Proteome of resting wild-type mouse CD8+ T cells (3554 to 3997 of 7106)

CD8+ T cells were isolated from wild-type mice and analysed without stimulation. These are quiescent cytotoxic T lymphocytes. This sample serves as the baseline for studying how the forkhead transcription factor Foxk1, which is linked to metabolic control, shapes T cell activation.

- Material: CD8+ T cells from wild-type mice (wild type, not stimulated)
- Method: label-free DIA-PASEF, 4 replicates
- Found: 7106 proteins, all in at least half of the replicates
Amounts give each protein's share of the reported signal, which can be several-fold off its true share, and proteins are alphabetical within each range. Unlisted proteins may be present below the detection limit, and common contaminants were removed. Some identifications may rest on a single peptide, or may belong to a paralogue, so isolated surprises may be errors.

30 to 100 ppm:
Aagab (Alpha- and gamma-adaptin-binding protein p34); Abhd15 (Protein ABHD15); Abhd16a (Phosphatidylserine lipase ABHD16A); Adam10 (Disintegrin and metalloproteinase domain-containing protein 10); Afdn (Afadin); Aff3 (AF4/FMR2 family member 3); Akt1 (RAC-alpha serine/threonine-protein kinase); Anapc1 (Anaphase-promoting complex subunit 1); Anapc2 (Anaphase-promoting complex subunit 2); Anapc5 (Anaphase-promoting complex subunit 5); Anapc7 (Anaphase-promoting complex subunit 7); Angel2 (Protein angel homolog 2); Ap3m1 (AP-3 complex subunit mu-1); Ap3s1 (AP-3 complex subunit sigma-1); Aplf (Aprataxin and PNK-like factor); Arfgef2 (Brefeldin A-inhibited guanine nucleotide-exchange protein 2).
Arhgap18 (Rho GTPase-activating protein 18); Arhgap31 (Rho GTPase-activating protein 31); Arsb (Arylsulfatase B); Atp11b (Phospholipid-transporting ATPase IF); Atp6v0d1 (V-type proton ATPase subunit d 1); Atp6v1c1 (V-type proton ATPase subunit C 1); Atxn3 (Ataxin-3); Aup1 (Lipid droplet-regulating VLDL assembly factor AUP1); Baz2a (Bromodomain adjacent to zinc finger domain protein 2A); Bckdk (Branched-chain alpha-ketoacid dehydrogenase kinase); Bcl7b (B-cell CLL/lymphoma 7 protein family member B); Bcl9l (B-cell CLL/lymphoma 9-like protein); Bet1 (BET1 homolog); Brd8 (Bromodomain-containing protein 8); Bsg (Basigin); Bud13 (BUD13 homolog).
Card19 (Caspase recruitment domain-containing protein 19); Ccdc12 (Coiled-coil domain-containing protein 12); Ccdc51 (Mitochondrial potassium channel); Ccr7 (C-C chemokine receptor type 7); Cd72 (B-cell differentiation antigen CD72); Cdc23 (Cell division cycle protein 23 homolog); Cdc26 (Anaphase-promoting complex subunit CDC26); Cep120 (Centrosomal protein of 120 kDa); Cep57 (Centrosomal protein of 57 kDa); Cert1 (Ceramide transfer protein); Chd1 (Chromodomain-helicase-DNA-binding protein 1); Chdh (Choline dehydrogenase, mitochondrial); Chil3 (Chitinase-like protein 3); Chm (Rab proteins geranylgeranyltransferase component A 1); Chrac1 (Chromatin accessibility complex protein 1); Cln6 (Ceroid-lipofuscinosis, neuronal 6).
Cnot11 (CCR4-NOT transcription complex subunit 11); Cnot8 (CCR4-NOT transcription complex subunit 8); Coa3 (Cytochrome c oxidase assembly factor 3 homolog, mitochondrial); Cog2 (Conserved oligomeric Golgi complex subunit 2); Commd3 (COMM domain-containing protein 3); Copz1 (Coatomer subunit zeta-1); Coq5 (2-methoxy-6-polyprenyl-1,4-benzoquinol methylase, mitochondrial); Coq6 (Ubiquinone biosynthesis monooxygenase COQ6, mitochondrial); Cwc25 (Pre-mRNA-splicing factor CWC25 homolog); Cwc27 (Spliceosome-associated protein CWC27 homolog); Cwf19l2 (CWF19-like protein 2); Dars2 (Aspartate--tRNA ligase, mitochondrial); Ddx20 (Probable ATP-dependent RNA helicase DDX20); Ddx41 (Probable ATP-dependent RNA helicase DDX41); Dennd4c (DENN domain-containing protein 4C); Dnaaf10 (Dynein axonemal assembly factor 10).
Dnajc1 (DnaJ homolog subfamily C member 1); Dnajc10 (DnaJ homolog subfamily C member 10); Dnajc19 (Mitochondrial import inner membrane translocase subunit TIM14); Dnttip1 (Deoxynucleotidyltransferase terminal-interacting protein 1); Dolpp1 (Dolichyldiphosphatase 1); Dpagt1 (UDP-N-acetylglucosamine--dolichyl-phosphate N-acetylglucosaminephosphotransferase); Dvl2 (Segment polarity protein dishevelled homolog DVL-2); Ecsit (Evolutionarily conserved signaling intermediate in Toll pathway, mitochondrial); Ehmt1 (Histone-lysine N-methyltransferase EHMT1); Eif2b5 (Translation initiation factor eIF2B subunit epsilon); Eif4e2 (Eukaryotic translation initiation factor 4E type 2); Elk4 (ETS domain-containing protein Elk-4); Emsy (BRCA2-interacting transcriptional repressor EMSY); Ercc3 (General transcription and DNA repair factor IIH helicase/translocase subunit XPB); Eri1 (3'-5' exoribonuclease 1); Exoc6 (Exocyst complex component).
Exoc8 (Exocyst complex component 8); Fam98a (Protein FAM98A); Fbxw11 (F-box/WD repeat-containing protein 11); Flot1 (Flotillin-1); Fn3krp (Ketosamine-3-kinase); Fnta (Protein farnesyltransferase/geranylgeranyltransferase type-1 subunit alpha); Galnt12 (Polypeptide N-acetylgalactosaminyltransferase 12); Gbf1 (Golgi-specific brefeldin A-resistance guanine nucleotide exchange factor 1); Gclc (Glutamate--cysteine ligase catalytic subunit); Gclm (Glutamate--cysteine ligase regulatory subunit); Gde1 (Glycerophosphodiester phosphodiesterase 1); Gigyf2 (GRB10-interacting GYF protein 2); Git1 (ARF GTPase-activating protein GIT1); Glmn (Glomulin); Glyctk (Glycerate kinase); Golga2 (Golgin subfamily A member 2).
Golga5 (Golgin subfamily A member 5); Gps2 (G protein pathway suppressor 2); Gripap1 (GRIP1-associated protein 1); Grn (Progranulin); Grwd1 (Glutamate-rich WD repeat-containing protein 1); Gtf2e1 (General transcription factor IIE subunit 1); Gtf2h2 (General transcription factor IIH subunit 2); Gtf2h3 (General transcription factor IIH subunit 3); Gtf3c2 (General transcription factor IIIC, polypeptide 2, beta); Gtf3c4 (General transcription factor 3C polypeptide 4); Gys1 (Glycogen [starch] synthase, muscle); H6pd (GDH/6PGL endoplasmic bifunctional protein); Hdac3 (Histone deacetylase 3); Heatr5b (HEAT repeat-containing protein 5B); Helz2 (3'-5' exoribonuclease HELZ2); Hip1r (Huntingtin-interacting protein 1-related protein).
Hira (Protein HIRA); Hook3 (Protein Hook homolog 3); Hsf2 (Heat shock factor protein 2); Htt (Huntingtin); Hypk (Huntingtin-interacting protein K); Idh1 (Isocitrate dehydrogenase [NADP] cytoplasmic); Ids (Iduronate 2-sulfatase); Ifit3 (Interferon-induced protein with tetratricopeptide repeats 3); Ino80c (INO80 complex subunit C); Ino80e (INO80 complex subunit E); Ints12 (Integrator complex subunit 12); Ipo11 (Importin-11); Irf2 (Interferon regulatory factor 2); Irf9 (Interferon regulatory factor 9); Itch (E3 ubiquitin-protein ligase Itchy); Itk (Tyrosine-protein kinase ITK/TSK).
Kat6a (Histone acetyltransferase KAT6A); Kbtbd2 (Kelch repeat and BTB domain-containing protein 2); Kctd12 (BTB/POZ domain-containing protein KCTD12); Kiaa2013 (Uncharacterized protein KIAA2013); Kifc5b (Kinesin-like protein); Kin (DNA/RNA-binding protein KIN17); Klf3 (Krueppel-like factor 3); Klhdc4 (Kelch domain containing 4); Kpna2 (Importin subunit alpha-1); Lamp2 (Lysosome-associated membrane glycoprotein 2); Larp4 (La-related protein 4); Larp4b (La-related protein 4B); Lcmt1 (Leucine carboxyl methyltransferase 1); Limd1 (LIM domain-containing protein 1); Lmf1 (Lipase maturation factor 1); Lmf2 (Lipase maturation factor 2).
Lrpap1 (Alpha-2-macroglobulin receptor-associated protein); Lsg1 (Large subunit GTPase 1 homolog); Ltn1 (E3 ubiquitin-protein ligase listerin); Lysmd2 (LysM, putative peptidoglycan-binding, domain containing 2); Maea (E3 ubiquitin-protein transferase MAEA); Man1a1 (Mannosyl-oligosaccharide 1,2-alpha-mannosidase IA); Man2a1 (Alpha-mannosidase 2); Man2b2 (Epididymis-specific alpha-mannosidase); Map3k2 (Mitogen-activated protein kinase kinase kinase 2); Map3k3 (Mitogen-activated protein kinase kinase kinase 3); Map7d1 (MAP7 domain-containing protein 1); Mcm3ap (Germinal-center associated nuclear protein); Med23 (Mediator of RNA polymerase II transcription subunit 23); Med24 (Mediator of RNA polymerase II transcription subunit 24); Mef2d (Myocyte enhancer factor 2D); Mettl7a1 (Methyltransferase like 7A1).
Mfsd1 (Lysosomal dipeptide transporter MFSD1); Micu1 (Calcium uptake protein 1, mitochondrial); Mlh1 (DNA mismatch repair protein Mlh1); Mllt6 (Myeloid/lymphoid or mixed-lineage leukemia); Mnat1 (CDK-activating kinase assembly factor MAT1); Mpc1 (Mitochondrial pyruvate carrier 1); Mphosph8 (M-phase phosphoprotein 8); Mpi (Mannose-6-phosphate isomerase); Mrpl11 (Large ribosomal subunit protein uL11m); Mrpl16 (Large ribosomal subunit protein uL16m); Mrpl17 (Large ribosomal subunit protein bL17m); Mrpl30 (Large ribosomal subunit protein uL30m); Mrpl38 (Large ribosomal subunit protein mL38); Mrpl47 (Large ribosomal subunit protein uL29m); Mrpl48 (Mitochondrial ribosomal protein L48); Mrpl54 (Large ribosomal subunit protein mL54).
Mrps2 (Small ribosomal subunit protein uS2m); Mrps26 (Small ribosomal subunit protein mS26); Mthfd2 (Bifunctional methylenetetrahydrofolate dehydrogenase/cyclohydrolase, mitochondrial); Mtmr1 (Phosphatidylinositol-3-phosphate phosphatase MTMR1); Mtmr12 (Myotubularin-related protein 12); Mtmr3 (Phosphatidylinositol-3-phosphate phosphatase); Mtmr6 (Phosphatidylinositol-3,5-bisphosphate 3-phosphatase MTMR6); Mvd (Diphosphomevalonate decarboxylase); Myom1 (Myomesin 1); N4bp2l1 (NEDD4-binding protein 2-like 1); Naa16 (N-alpha-acetyltransferase 16, NatA auxiliary subunit); Naa30 (N-alpha-acetyltransferase 30); Naa35 (N-alpha-acetyltransferase 35, NatC auxiliary subunit); Nacc1 (Nucleus accumbens-associated protein 1); Nck2 (Cytoplasmic protein NCK2); Neb (Nebulin).
Nedd1 (Protein NEDD1); Nelfcd (Negative elongation factor D); Nkg7 (Protein NKG7); Nmral1 (NmrA-like family domain-containing protein 1); Nol8 (Nucleolar protein 8); Nomo1 (BOS complex subunit NOMO1); Nrbp1 (Nuclear receptor-binding protein); Nsdhl (Sterol-4-alpha-carboxylate 3-dehydrogenase, decarboxylating); Ntmt1 (N-terminal Xaa-Pro-Lys N-methyltransferase 1); Nudt14 (Uridine diphosphate glucose pyrophosphatase NUDT14); Nudt2 (Bis(5'-nucleosyl)-tetraphosphatase [asymmetrical]); Oga (Protein O-GlcNAcase); Orai2 (Protein orai-2); P10404 (MLV-related proviral Env polyprotein); Parg (Poly(ADP-ribose) glycohydrolase); Pcf11 (Pre-mRNA cleavage complex 2 protein Pcf11).
Pctp (Phosphatidylcholine transfer protein); Pde3b (cGMP-inhibited 3',5'-cyclic phosphodiesterase 3B); Pecr (Peroxisomal trans-2-enoyl-CoA reductase); Pef1 (Peflin); Pex16 (Peroxisomal membrane protein PEX16); Pgghg (Protein-glucosylgalactosylhydroxylysine glucosidase); Phf1 (PHD finger protein 1); Phip (PH-interacting protein); Pi4ka (Phosphatidylinositol 4-kinase alpha); Pinx1 (PIN2/TERF1-interacting telomerase inhibitor 1); Poc5 (Centrosomal protein POC5); Polr2j (DNA-directed RNA polymerase II subunit RPB11); Ppox (Protoporphyrinogen oxidase); Ppp2r5c (Protein phosphatase 2, regulatory subunit B', gamma); Psme3ip1 (PSME3-interacting protein); Psmg3 (Proteasome assembly chaperone 3).
Rabif (Guanine nucleotide exchange factor MSS4); Rad9a (Cell cycle checkpoint control protein RAD9A); Rap2b (Ras-related protein Rap-2b); Rbm38 (RNA-binding protein 38); Rbm45 (RNA-binding protein 45); Rbmx2 (RNA-binding motif protein, X-linked 2); Rcor1 (REST corepressor 1); Rflnb (Refilin-B); Rfx3 (Regulatory factor X, 3 (influences HLA class II expression)); Rgs14 (Regulator of G-protein signaling 14); Rnf126 (E3 ubiquitin-protein ligase RNF126); Rnf31 (E3 ubiquitin-protein ligase RNF31); Rpia (Ribose-5-phosphate isomerase); Rps6kb2 (Ribosomal protein S6 kinase beta-2); Rpusd2 (Pseudouridylate synthase RPUSD2); Rsbn1l (Round spermatid basic protein 1-like).
Rsrc2 (Arginine/serine-rich coiled-coil 2); S100a9 (Protein S100-A9); Sco1 (Protein SCO1 homolog, mitochondrial); Scrib (Protein scribble homolog); Serpinb6 (Serpin B6); Setd3 (Actin-histidine N-methyltransferase); Setx (Probable helicase senataxin); Sharpin (Sharpin); Shc1 (SHC-transforming protein 1); Shoc2 (Leucine-rich repeat protein SHOC-2); Shpk (Sedoheptulokinase); Sike1 (Suppressor of IKBKE 1); Sin3b (Paired amphipathic helix protein Sin3b); Sirt5 (NAD-dependent protein deacylase sirtuin-5, mitochondrial); Skic2 (Superkiller complex protein 2); Slc25a24 (Mitochondrial adenyl nucleotide antiporter SLC25A24).
Slc28a2 (Sodium/nucleoside cotransporter 2); Slc35b2 (Adenosine 3'-phospho 5'-phosphosulfate transporter 1); Slc35e1 (Solute carrier family 35 member E1); Smad2 (Mothers against decapentaplegic homolog 2); Smad4 (Mothers against decapentaplegic homolog 4); Snapin (SNARE-associated protein Snapin); Snx20 (Sorting nexin 20); Sptbn2 (Spectrin beta, non-erythrocytic 2); Sqor (Sulfide:quinone oxidoreductase, mitochondrial); Srd5a3 (Polyprenal reductase); Srpk2 (SRSF protein kinase 2); Stambpl1 (AMSH-like protease); Stat2 (Signal transducer and activator of transcription); Strbp (Spermatid perinuclear RNA-binding protein); Stxbp3 (Syntaxin-binding protein 3); Stxbp5 (Syntaxin-binding protein 5).
Suz12 (Polycomb protein Suz12); Syap1 (Synapse-associated protein 1); Syf2 (Pre-mRNA-splicing factor SYF2); Taf4 (TATA-box binding protein associated factor 4); Taf5l (TAF5-like RNA polymerase II p300/CBP-associated factor-associated factor 65 kDa subunit 5L); Taf6 (Transcription initiation factor TFIID subunit 6); Tars2 (Threonine--tRNA ligase, mitochondrial); Tbc1d10b (TBC1 domain family member 10B); Tbc1d5 (TBC1 domain family member 5); Tbpl1 (TATA box-binding protein-like 1); Tex30 (Testis-expressed protein 30); Thap12 (52 kDa repressor of the inhibitor of the protein kinase); Thg1l (Probable tRNA(His) guanylyltransferase); Tmem165 (Putative divalent cation/proton antiporter TMEM165); Tmem186 (Transmembrane protein 186); Tmem192 (Transmembrane protein 192).
Tmem214 (Transmembrane protein 214); Tmlhe (Trimethyllysine dioxygenase, mitochondrial); Tnik (Traf2 and NCK-interacting protein kinase); Tor1a (Torsin-1A); Trappc11 (Trafficking protein particle complex subunit 11); Trappc5 (Trafficking protein particle complex subunit 5); Trmt11 (tRNA (guanine(10)-N(2))-methyltransferase TRMT11); Trmt2a (tRNA (uracil-5-)-methyltransferase homolog A); Tubgcp2 (Gamma-tubulin complex component 2); Tubgcp3 (Gamma-tubulin complex component 3); Tubgcp4 (Gamma-tubulin complex component 4); Txnrd2 (Thioredoxin reductase 2, mitochondrial); Ube2j1 (Ubiquitin-conjugating enzyme E2 J1); Ube2q1 (Ubiquitin-conjugating enzyme E2 Q1); Ube4a (Ubiquitin conjugation factor E4); Ubp1 (Upstream-binding protein 1).
Ubr2 (E3 ubiquitin-protein ligase UBR2); Uimc1 (BRCA1-A complex subunit RAP80); Upf2 (Regulator of nonsense transcripts 2); Usf2 (Upstream stimulatory factor 2); Usp47 (Ubiquitin carboxyl-terminal hydrolase 47); Usp48 (ubiquitinyl hydrolase 1); Vat1 (Synaptic vesicle membrane protein VAT-1 homolog); Vmp1 (Vacuole membrane protein 1); Vps13a (Intermembrane lipid transfer protein VPS13A); Vps13c (Intermembrane lipid transfer protein VPS13C); Vps33b (Vacuolar protein sorting-associated protein 33B); Washc1 (WASH complex subunit 1); Wbp4 (WW domain-binding protein 4); Wdr91 (WD repeat-containing protein 91); Wwp2 (NEDD4-like E3 ubiquitin-protein ligase WWP2); Yars2 (Tyrosine--tRNA ligase, mitochondrial).
Yipf5 (Protein YIPF5); Zbtb11 (Zinc finger and BTB domain-containing protein 11); Zfp82 (Zinc finger protein 82); Zgpat (Zinc finger CCCH-type with G patch domain-containing protein); Zmym2 (Zinc finger MYM-type protein 2); Zmynd11 (Zinc finger MYND domain-containing protein 11); Znf24 (Zinc finger protein 24); Znf592 (Zinc finger protein 592); Znf672 (Zinc finger protein 672).

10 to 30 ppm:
Agps (Alkyldihydroxyacetonephosphate synthase, peroxisomal); Alkbh3 (Alpha-ketoglutarate-dependent dioxygenase alkB homolog 3); Anapc4 (Anaphase-promoting complex subunit 4); Ankrd10 (Ankyrin repeat domain-containing protein 10); Armc6 (Armadillo repeat-containing protein 6); B4galt1 (Beta-1,4-galactosyltransferase 1); Bcs1l (Mitochondrial chaperone BCS1); Ccnh (Cyclin-H); Ccsap (Centriole, cilia and spindle-associated protein); Cd84 (SLAM family member 5).
Clcc1 (Chloride channel CLIC-like protein 1); Commd7 (COMM domain-containing protein 7); Coq7 (NADPH-dependent 3-demethoxyubiquinone 3-hydroxylase, mitochondrial); Csnk1d (Casein kinase I isoform delta); Ctc1 (CST complex subunit CTC1); Ctdsp1 (Carboxy-terminal domain RNA polymerase II polypeptide A small phosphatase 1); Dck (Deoxycytidine kinase); Dcun1d5 (DCN1-like protein 5); Dera (Deoxyribose-phosphate aldolase); Des (Desmin).
Dhx37 (DEAH (Asp-Glu-Ala-His) box polypeptide 37); Dnaaf5 (Dynein axonemal assembly factor 5); Dnaja4 (DnaJ homolog subfamily A member 4); E0CYV9 (Uncharacterized protein C4orf54 homolog); Eeig1 (Early estrogen-induced gene 1 protein); Elovl5 (Very long chain fatty acid elongase 5); Elp4 (Elongator complex protein 4); Epx (Eosinophil peroxidase); Fbxl8 (F-box/LRR-repeat protein 8); Flad1 (FAD synthase).
Fntb (Protein farnesyltransferase subunit beta); Gbp5 (Guanylate-binding protein 5); Gcfc2 (Intron Large complex component GCFC2); Gfm2 (Ribosome-releasing factor 2, mitochondrial); Gm21992 (Predicted gene 21992); Gm7030 (MHC class Ib T9); Gng2 (Guanine nucleotide-binding protein G(I)/G(S)/G(O) subunit gamma-2); Gpatch8 (G patch domain-containing protein 8); Grcc10 (Protein C10); Gstm1 (Glutathione S-transferase Mu 1).
Hars2 (Histidine--tRNA ligase, mitochondrial); Heatr3 (HEAT repeat-containing protein 3); Icam2 (Intercellular adhesion molecule 2); Ints2 (Integrator complex subunit 2); Kdm3b (Lysine-specific demethylase 3B); Keap1 (Kelch-like ECH-associated protein 1); Krt19 (Keratin, type I cytoskeletal 19); Lars2 (Probable leucine--tRNA ligase, mitochondrial); Llph (Protein LLP homolog); Lnpk (Endoplasmic reticulum junction formation protein lunapark).
Lrch3 (DISP complex protein LRCH3); Med16 (Mediator of RNA polymerase II transcription subunit 16); Mrpl40 (Large ribosomal subunit protein mL40); Mrpl45 (Large ribosomal subunit protein mL45); Mrpl55 (Large ribosomal subunit protein mL55); Mrpl57 (Large ribosomal subunit protein mL63); Mrps35 (Small ribosomal subunit protein mS35); Myh2 (Myosin-2); Nanp (N-acylneuraminate-9-phosphatase); Nfia (Nuclear factor 1 A-type).
Nfrkb (Nuclear factor related to kappa-B-binding protein); Nsmce1 (Non-structural maintenance of chromosomes element 1 homolog); Nsmce4a (Non-structural maintenance of chromosomes element 4); Nsrp1 (Nuclear speckle splicing regulatory protein 1); Ntaq1 (Protein N-terminal glutamine amidohydrolase); Ogg1 (N-glycosylase/DNA lyase); Orc4 (Origin recognition complex subunit 4); Pdlim4 (PDZ and LIM domain protein 4); Peli1 (E3 ubiquitin-protein ligase pellino homolog 1); Phf8 (Histone lysine demethylase PHF8).
Phrf1 (PHD and RING finger domain-containing protein 1); Pnisr (Arginine/serine-rich protein PNISR); Pnkd (Paroxysmal nonkinesiogenic dyskinesia); Pofut1 (GDP-fucose protein O-fucosyltransferase 1); Polr1f (DNA-directed RNA polymerase I subunit RPA43); Ppm1k (Protein phosphatase Mn(2+)-dependent 1K); Ppp1r21 (Protein phosphatase 1 regulatory subunit 21); Prmt3 (Protein arginine N-methyltransferase 3); Prpf39 (Pre-mRNA processing factor 39); Ptges2 (Prostaglandin E synthase 2).
Rab29 (Ras-related protein Rab); Rab3gap2 (Rab3 GTPase-activating protein non-catalytic subunit); Ramp1 (Receptor activity-modifying protein 1); Rasa2 (Ras GTPase-activating protein 2); Rnf121 (E3 ubiquitin ligase Rnf121); Rock2 (Rho-associated protein kinase 2); Rps6kb1 (Ribosomal protein S6 kinase beta-1); Rtp4 (Receptor-transporting protein 4); Rwdd1 (RWD domain-containing protein 1); Scfd2 (Sec1 family domain-containing protein 2).
Scnm1 (Sodium channel modifier 1); Setdb1 (Histone-lysine N-methyltransferase SETDB1); Sfswap (Splicing factor, suppressor of white-apricot homolog); Sgpp1 (Sphingosine-1-phosphate phosphatase 1); Smg5 (Nonsense-mediated mRNA decay factor SMG5); Srgap2 (SLIT-ROBO Rho GTPase-activating protein 2); Stard3nl (STARD3 N-terminal-like protein); Stx12 (Syntaxin-12); Taf2 (Transcription initiation factor TFIID subunit 2); Tax1bp1 (Tax1-binding protein 1 homolog).
Tbk1 (Serine/threonine-protein kinase TBK1); Trub1 (Pseudouridylate synthase TRUB1); Tssc4 (U5 small nuclear ribonucleoprotein TSSC4); Ttc9c (Tetratricopeptide repeat protein 9C); Ubxn4 (UBX domain protein 4); Vars2 (Valine--tRNA ligase, mitochondrial); Vps11 (Vacuolar protein sorting-associated protein 11 homolog); Vps18 (Vacuolar protein sorting-associated protein 18 homolog); Wdr48 (WD repeat-containing protein 48); Wdr6 (tRNA (34-2'-O)-methyltransferase regulator WDR6).
Xpc (DNA repair protein complementing XP-C cells homolog); Yipf4 (Protein YIPF4); Zmiz1 (Zinc finger MIZ domain-containing protein 1); Znf281 (Zinc finger protein 281); Znf346 (Zinc finger protein 346).